## Rattus norvegicus Rap1gap2 (RAP1 GTPase activating protein 2)

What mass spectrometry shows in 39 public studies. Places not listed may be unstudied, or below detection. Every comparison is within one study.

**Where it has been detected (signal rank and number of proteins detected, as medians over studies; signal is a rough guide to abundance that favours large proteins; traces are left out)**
- INS-1E cells: no. 970 of 6300 (2 studies, 640 to 1300)
- INS-1 cells: no. 1100 of 5000 (1 study)
- cerebellar white matter: no. 1100 of 4900 (1 study)
- visual cortex: no. 750 of 1900 (1 study)
- nucleus accumbens: no. 1400 of 5900 (2 studies, 1300 to 1400)
- frontal cortex: no. 1400 of 5800 (2 studies, 1300 to 1600)
- medial prefrontal cortex: no. 1300 of 4500 (1 study)
- medial amygdala: no. 1400 of 4500 (1 study)
- brain: no. 1400 of 3600 (4 studies, 1000 to 2500)
- hippocampus: no. 1700 of 4400 (9 studies, middle half 1100 to 2300)
- neocortex: no. 1500 of 3300 (1 study)
- cerebral cortex: no. 1700 of 3900 (1 study)
- spinal cord: no. 2300 of 6700 (2 studies, 2100 to 2500)
- neurointermediate lobe of pituitary: no. 2500 of 7400 (2 studies, 1900 to 3100)
- heart left ventricle: no. 1700 of 3600 (2 studies, 1300 to 2200)
- cerebellum molecular layer: no. 2200 of 5100 (1 study)
- heart: no. 2500 of 5500 (4 studies, 1900 to 2900)
- submandibular gland: no. 2700 of 4700 (1 study)
- left ventricle: no. 2900 of 5400 (1 study)
- trigeminal ganglion: no. 2800 of 4800 (1 study)
- right ventricle: no. 3100 of 5300 (1 study)
- cardiomyocytes: no. 3400 of 5500 (1 study)

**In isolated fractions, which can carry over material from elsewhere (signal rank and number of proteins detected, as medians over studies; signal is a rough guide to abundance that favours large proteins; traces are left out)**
- INS-1E cells, cytoplasm: no. 940 of 6800 (1 study)
- INS-1E cells, membranes: no. 1400 of 9300 (1 study)
- frontal cortex, synaptosomes: no. 1500 of 6700 (1 study)
- INS-1E cells, nucleus: no. 2000 of 9300 (1 study)

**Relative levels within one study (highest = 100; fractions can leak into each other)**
- left ventricle 100, right ventricle 73, right atrium 35, left atrium 30
- fractions of INS-1E cells: cytoplasm 100, whole 49, membranes 37, nucleus 30

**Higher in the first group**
- doxorubicin vs saline — hearts of young Sprague-Dawley rats, males and females pooled — 1.6× (n=6)

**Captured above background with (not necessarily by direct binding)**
- catalytically inactive Tent5a M1 pull-down vs uninduced control pull-down — anti-HA pull-downs from rat INS-1E cells — quantified only in Tent5a M1 (n=4)

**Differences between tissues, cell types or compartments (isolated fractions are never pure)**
- membrane fraction vs total lysate — Rattus norvegicus INS-1E cells — 1.5× lower (n=3)
- nucleus vs total lysate — Rattus norvegicus INS-1E cells — 1.6× lower (n=3)
- left atrium vs left ventricle — heart tissue of rats — 2.7× lower (n=3)
- right atrium vs right ventricle — heart tissue of rats — 2.1× lower (n=3)